## PE O-16:1_22:2

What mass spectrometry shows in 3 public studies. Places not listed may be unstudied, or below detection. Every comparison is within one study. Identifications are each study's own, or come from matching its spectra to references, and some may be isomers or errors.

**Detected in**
- tongue (Homo sapiens): 1 study
- A549 cells (Homo sapiens): 1 study
- A549 cells (Homo sapiens with Rickettsia parkeri): 1 study
- liver (Mus musculus): 1 study